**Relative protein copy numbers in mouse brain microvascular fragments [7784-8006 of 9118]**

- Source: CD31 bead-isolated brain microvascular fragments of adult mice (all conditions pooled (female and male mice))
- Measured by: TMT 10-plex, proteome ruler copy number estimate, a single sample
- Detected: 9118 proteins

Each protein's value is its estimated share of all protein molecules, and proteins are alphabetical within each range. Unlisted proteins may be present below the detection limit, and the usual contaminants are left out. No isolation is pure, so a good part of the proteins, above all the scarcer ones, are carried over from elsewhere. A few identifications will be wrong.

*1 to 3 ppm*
1810030O07Rik (Uncharacterized protein CXorf38 homolog); 2410002F23Rik (RIKEN cDNA 2410002F23 gene); 4930503L19Rik (RIKEN cDNA 4930503L19 gene); 5730409E04Rik (UPF0500 protein C1orf216 homolog); 8030462N17Rik (RIKEN cDNA 8030462N17 gene); Abcb4 (Phosphatidylcholine translocator ABCB4): annotated in: cell membrane and apical cell membrane; Adgrg6 (Adhesion G-protein coupled receptor G6): annotated in: cell membrane; Akap11 (A kinase (PRKA) anchor protein 11); Aldh3a1 (Aldehyde dehydrogenase, dimeric NADP-preferring): annotated in: cytoplasm; Alkbh6 (Probable RNA/DNA demethylase ALKBH6): annotated in: cytoplasm and nucleus; Alms1 (Centrosome-associated protein ALMS1): annotated in: cytoplasm and cytoskeleton; Ank2 (ankyrin 2, brain); Ankrd17 (ankyrin repeat domain 17); Aplf (Aprataxin and PNK-like factor): annotated in: nucleus and chromosome; Armcx2 (Armadillo repeat-containing X-linked protein 2): annotated in: mitochondrion; Atf2 (Cyclic AMP-dependent transcription factor ATF-2): annotated in: nucleus and cytoplasm; Atf6 (Cyclic AMP-dependent transcription factor ATF-6 alpha): annotated in: endoplasmic reticulum and Golgi; Atg4a (Cysteine protease ATG4A): annotated in: cytoplasm; Bcl9l (B-cell CLL/lymphoma 9-like protein): annotated in: nucleus; Bicra (BRD4-interacting chromatin-remodeling complex-associated protein): annotated in: nucleus; Braf (Braf transforming gene); Brsk2 (Serine/threonine-protein kinase BRSK2): annotated in: cytoplasm and cytoskeleton; Cacnb4 (Voltage-dependent L-type calcium channel subunit beta-4); Cacng8 (calcium channel, voltage-dependent, gamma subunit 8); Ccdc126 (Coiled-coil domain-containing protein 126): annotated in: secreted; Ccdc28b (Coiled-coil domain-containing protein 28B): annotated in: cytoplasm and cytoskeleton.
Ccdc9b (coiled-coil domain containing 9B); Ccnl2 (Cyclin-L2): annotated in: nucleus and nucleoplasm; Cd99l2 (CD99 antigen-like 2); Cdkl5 (cyclin-dependent kinase-like 5); Cep44 (Centrosomal protein of 44 kDa): annotated in: cytoplasm and cytoskeleton; Cep97 (Centrosomal protein of 97 kDa): annotated in: cytoplasm and cytoskeleton; Chpf2 (chondroitin polymerizing factor 2); Clcn3 (chloride channel, voltage-sensitive 3); Cntln (Centlein): annotated in: cytoplasm and cytoskeleton; Cntn4 (Contactin-4): annotated in: cell membrane and secreted; Col14a1 (collagen, type XIV, alpha 1); Cp (Ceruloplasmin): annotated in: secreted; Cpeb2 (cytoplasmic polyadenylation element binding protein 2); Cul7 (Cullin-7): annotated in: cytoplasm and cytoskeleton; Cyp2s1 (cytochrome P450, family 2, subfamily s, polypeptide 1); Cyp4f16 (cytochrome P450, family 4, subfamily f, polypeptide 16); Dbr1 (Lariat debranching enzyme): annotated in: nucleus; Dcaf5 (DDB1- and CUL4-associated factor 5); Ddb2 (DNA damage-binding protein 2): annotated in: nucleus and chromosome; Dedd (Death effector domain-containing protein): annotated in: cytoplasm and nucleus; Derpc (Decreased expression in renal and prostate cancer protein): annotated in: nucleus; Dhps (Deoxyhypusine synthase); Dhx33 (ATP-dependent RNA helicase DHX33): annotated in: nucleus and nucleolus; Dnajc14 (DnaJ homolog subfamily C member 14): annotated in: endoplasmic reticulum; Dnajc30 (DnaJ homolog subfamily C member 30, mitochondrial): annotated in: mitochondrion; Dnmbp (dynamin binding protein).
Dock5 (Dedicator of cytokinesis protein 5): annotated in: cytoplasm and cell membrane; Dvl3 (dishevelled segment polarity protein 3); Elk3 (ELK3, member of ETS oncogene family); Entpd6 (Ectonucleoside triphosphate diphosphohydrolase 6): annotated in: Golgi and secreted; Epb42 (erythrocyte membrane protein band 4.2); Epn1 (Epsin-1): annotated in: cytoplasm and cell membrane; Etv6 (Transcription factor ETV6): annotated in: nucleus; Ezh1 (Histone-lysine N-methyltransferase EZH1): annotated in: nucleus; Fam117b (Protein FAM117B); Fam171a2 (Protein FAM171A2): annotated in: membrane; Fat4 (Protocadherin Fat 4): annotated in: membrane; Fbxl3 (F-box/LRR-repeat protein 3): annotated in: nucleus and cytoplasm; Fbxl4 (F-box/LRR-repeat protein 4): annotated in: cytoplasm and nucleus; Fcgr3 (Fc receptor, IgG, low affinity III); Fgd4 (FYVE, RhoGEF and PH domain-containing protein 4): annotated in: cytoplasm and cytoskeleton; Fxr1 (FMR1 autosomal homolog 1); Galnt16 (Polypeptide N-acetylgalactosaminyltransferase 16): annotated in: Golgi; Ganab (Neutral alpha-glucosidase AB): annotated in: endoplasmic reticulum and Golgi; Gba2 (Non-lysosomal glucosylceramidase): annotated in: endoplasmic reticulum and Golgi; Gk2 (Glycerol kinase 2): annotated in: mitochondrion and cytoplasm; Gnao1 (Guanine nucleotide-binding protein G(o) subunit alpha): annotated in: cell membrane and membrane; Gnptab (N-acetylglucosamine-1-phosphotransferase subunits alpha/beta): annotated in: Golgi; Gopc (Golgi-associated PDZ and coiled-coil motif-containing protein): annotated in: cytoplasm and Golgi; Gpbp1 (Vasculin): annotated in: nucleus; Gprin1 (G protein-regulated inducer of neurite outgrowth 1): annotated in: cell membrane and cell projection; Gps2 (G protein pathway suppressor 2): annotated in: nucleus and mitochondrion.
Haus8 (HAUS augmin-like complex subunit 8): annotated in: cytoplasm and cytoskeleton; Herc1 (HECT and RLD domain containing E3 ubiquitin protein ligase family member 1); Hgh1 (Protein HGH1 homolog); Hic1 (hypermethylated in cancer 1); Homer2 (homer scaffolding protein 2); Hps4 (BLOC-3 complex member HPS4); Id1 (DNA-binding protein inhibitor ID-1): annotated in: cytoplasm and nucleus; Ifi211 (Interferon-activable protein 211): annotated in: nucleus; Ifrd2 (Interferon-related developmental regulator 2); Ift20 (intraflagellar transport 20); Ift52 (Intraflagellar transport protein 52 homolog): annotated in: cell projection and cilium; Ift57 (Intraflagellar transport protein 57 homolog): annotated in: cell projection and cilium; Ift80 (Intraflagellar transport protein 80 homolog): annotated in: cytoplasm and cytoskeleton; Ino80 (Chromatin-remodeling ATPase INO80): annotated in: cytoplasm and nucleus; Kbtbd7 (kelch repeat and BTB (POZ) domain containing 7); Kdm4c (Lysine-specific demethylase 4C): annotated in: nucleus; Kif1b (kinesin family member 1B); Klhl15 (Kelch-like protein 15): annotated in: nucleus; Lig1 (ligase I, DNA, ATP-dependent); Lrig1 (Leucine-rich repeats and immunoglobulin-like domains protein 1): annotated in: cell membrane; Lzts1 (Leucine zipper putative tumor suppressor 1): annotated in: cytoplasm and cell membrane; Magix (PDZ domain-containing protein MAGIX); Manea (Glycoprotein endo-alpha-1,2-mannosidase): annotated in: Golgi; Map7d2 (MAP7 domain-containing protein 2): annotated in: cytoplasm and cytoskeleton; Mllt3 (Protein AF-9): annotated in: nucleus and chromosome; Mmp14 (matrix metallopeptidase 14 (membrane-inserted)).
Mrps28 (Small ribosomal subunit protein bS1m): annotated in: mitochondrion; Mrtfa (Myocardin-related transcription factor A): annotated in: cytoplasm and nucleus; Mtmr11 (Myotubularin-related protein 11); Myo7a (Unconventional myosin-VIIa): annotated in: cytoplasm and cell cortex; Myo9b (myosin IXb); Myom1 (myomesin 1); Nbr1 (NBR1, autophagy cargo receptor); Nckap5l (Nck-associated protein 5-like): annotated in: cytoplasm and cytoskeleton; Nedd9 (Enhancer of filamentation 1): annotated in: cytoplasm and cell cortex; Nefh (Neurofilament heavy polypeptide): annotated in: cytoplasm and cytoskeleton; Nek1 (NIMA (never in mitosis gene a)-related expressed kinase 1); Neto2 (neuropilin (NRP) and tolloid (TLL)-like 2); Nlgn3 (Neuroligin-3): annotated in: cell membrane and synapse; Noc4l (Nucleolar complex protein 4 homolog): annotated in: nucleus and nucleolus; Nom1 (Nucleolar MIF4G domain-containing protein 1): annotated in: nucleus and nucleolus; Nr3c2 (nuclear receptor subfamily 3, group C, member 2); Nrcam (neuronal cell adhesion molecule); Nrcam (Neuronal cell adhesion molecule): annotated in: cell membrane and cell projection; Nudt6 (nudix hydrolase 6); Nxt2 (NTF2-related export protein 2): annotated in: nucleus and cytoplasm; Olfm2 (Noelin-2): annotated in: secreted and synapse; Pank1 (Pantothenate kinase 1): annotated in: nucleus and nucleolus; Pcdhga10 (protocadherin gamma subfamily A, 10); Pcdhgc3 (protocadherin gamma subfamily C, 3); Pdcd7 (programmed cell death 7); Pde4b (phosphodiesterase 4B, cAMP specific).
Pex11g (Peroxisomal membrane protein 11C): annotated in: peroxisome; Plod2 (Procollagen-lysine,2-oxoglutarate 5-dioxygenase 2): annotated in: rough endoplasmic reticulum membrane; Pms2 (Mismatch repair endonuclease PMS2): annotated in: nucleus; Polr1b (DNA-directed RNA polymerase I subunit RPA2): annotated in: nucleus and nucleolus; Pot1b (protection of telomeres 1B); Prickle1 (Prickle-like protein 1): annotated in: nucleus and cytoplasm; Prickle2 (Prickle-like protein 2): annotated in: nucleus; Prkaa2 (5'-AMP-activated protein kinase catalytic subunit alpha-2): annotated in: cytoplasm and nucleus; Prkcq (protein kinase C, theta); Prmt7 (Protein arginine N-methyltransferase 7): annotated in: cytoplasm and cytosol; Prmt8 (Protein arginine N-methyltransferase 8): annotated in: cell membrane; Proser2 (Proline and serine-rich protein 2); Prr12 (Proline-rich protein 12): annotated in: nucleus and postsynaptic density; Ptdss1 (Phosphatidylserine synthase 1): annotated in: endoplasmic reticulum; Ptpdc1 (Protein tyrosine phosphatase domain-containing protein 1); Pwwp2b (PWWP domain-containing protein 2B): annotated in: nucleus; Qtrt1 (Queuine tRNA-ribosyltransferase catalytic subunit 1): annotated in: cytoplasm and mitochondrion; R3hcc1 (R3H and coiled-coil domain-containing protein 1); R3hdm2 (R3H domain containing 2); Rab30 (Ras-related protein Rab-30): annotated in: membrane and Golgi; Rap1gap (Rap1 GTPase-activating protein 1): annotated in: Golgi; Rasal3 (RAS protein activator like 3); Rbm12b2 (RNA-binding protein 12B-B); Rc3h2 (ring finger and CCCH-type zinc finger domains 2); Rpap1 (RNA polymerase II-associated protein 1): annotated in: nucleus; Rpap2 (Putative RNA polymerase II subunit B1 CTD phosphatase Rpap2): annotated in: cytoplasm and nucleus.
Samsn1 (SAM domain-containing protein SAMSN-1): annotated in: nucleus and cytoplasm; Scap (Sterol regulatory element-binding protein cleavage-activating protein): annotated in: endoplasmic reticulum and Golgi; Scn2a (Sodium channel protein type 2 subunit alpha): annotated in: cell membrane; Sdad1 (SDA1 domain containing 1); Secisbp2 (Selenocysteine insertion sequence-binding protein 2): annotated in: cytoplasm and nucleus; Sema6a (Semaphorin-6A): annotated in: cell membrane; Sgk3 (Serine/threonine-protein kinase Sgk3): annotated in: cytoplasmic vesicle and early endosome; Sh3bgr (SH3-binding domain glutamic acid-rich protein); Shkbp1 (SH3KBP1-binding protein 1): annotated in: lysosome; Slc2a6 (Solute carrier family 2, facilitated glucose transporter member 6): annotated in: lysosome; Slc35b1 (Solute carrier family 35 member B1): annotated in: endoplasmic reticulum; Slc9a2 (Sodium/hydrogen exchanger 2): annotated in: apical cell membrane; Slc9a7 (Sodium/hydrogen exchanger 7): annotated in: Golgi and recycling endosome membrane; Smad2 (SMAD family member 2); Smpd4 (Sphingomyelin phosphodiesterase 4): annotated in: endoplasmic reticulum and Golgi; Snx25 (Sorting nexin-25): annotated in: endosome membrane; Sp1 (trans-acting transcription factor 1); Spata2 (Spermatogenesis-associated protein 2): annotated in: cytoplasm and nucleus; Spred1 (Sprouty-related, EVH1 domain-containing protein 1): annotated in: cell membrane and membrane; Sptbn4 (spectrin beta, non-erythrocytic 4); Stap2 (Signal-transducing adaptor protein 2): annotated in: cytoplasm and membrane; Stard8 (StAR-related lipid transfer protein 8): annotated in: cell junction and focal adhesion; Stau2 (staufen double-stranded RNA binding protein 2); Sult4a1 (Sulfotransferase 4A1): annotated in: cytoplasm; Susd5 (sushi domain containing 5); Tank (TRAF family member-associated Nf-kappa B activator).
Tatdn2 (TatD DNase domain containing 2); Tbc1d22b (TBC1 domain family, member 22B); Tbc1d8 (TBC1 domain family member 8); Tcf20 (Transcription factor 20): annotated in: nucleus; Tecpr2 (tectonin beta-propeller repeat containing 2); Tgfb3 (transforming growth factor, beta 3); Th (Tyrosine 3-monooxygenase): annotated in: cytoplasm and perinuclear region; Thsd1 (thrombospondin, type I, domain 1); Tigd2 (Tigger transposable element-derived protein 2): annotated in: nucleus; Tmco6 (Transmembrane and coiled-coil domain-containing protein 6): annotated in: membrane; Tmem67 (transmembrane protein 67); Trim9 (tripartite motif-containing 9); Trpm3 (Transient receptor potential cation channel subfamily M member 3): annotated in: cell membrane; Trpm4 (Transient receptor potential cation channel subfamily M member 4): annotated in: cell membrane and endoplasmic reticulum; Tubal3 (Tubulin alpha chain-like 3): annotated in: cytoplasm and cytoskeleton; Tubgcp5 (Gamma-tubulin complex component 5): annotated in: cytoplasm and cytoskeleton; Tulp4 (tubby like protein 4); Tut4 (Terminal uridylyltransferase 4): annotated in: nucleus and cytoplasm; Ubr3 (ubiquitin protein ligase E3 component n-recognin 3); Ulk1 (unc-51 like kinase 1); Usp12 (Ubiquitin carboxyl-terminal hydrolase 12): annotated in: nucleus and cytoplasm; Vasn (Vasorin): annotated in: membrane; Vav2 (Guanine nucleotide exchange factor VAV2); Vcpkmt (Protein N-lysine methyltransferase METTL21D): annotated in: cytoplasm; Wdr59 (GATOR2 complex protein WDR59): annotated in: lysosome; Wwc1 (Protein KIBRA): annotated in: cytoplasm and perinuclear region.
Xkr4 (XK-related protein 4): annotated in: cell membrane; Xpo6 (Exportin-6): annotated in: nucleus and cytoplasm; Yrdc (Threonylcarbamoyl-AMP synthase): annotated in: cytoplasm and mitochondrion; Zbtb46 (Zinc finger and BTB domain-containing protein 46): annotated in: nucleus; Zc3h7a (zinc finger CCCH type containing 7 A); Zcrb1 (Zinc finger CCHC-type and RNA-binding motif-containing protein 1): annotated in: nucleus and nucleoplasm; Zfp276 (zinc finger protein (C2H2 type) 276); Zfp423 (zinc finger protein 423); Zfp532 (zinc finger protein 532); Zfp62 (zinc finger protein 62); Zmat1 (zinc finger, matrin type 1); Znf207 (BUB3-interacting and GLEBS motif-containing protein ZNF207): annotated in: nucleus and chromosome; Znf451 (E3 SUMO-protein ligase ZNF451): annotated in: nucleus and pml body; Znf524 (Zinc finger protein 524): annotated in: nucleus; Znf655 (Zinc finger protein 655): annotated in: nucleus.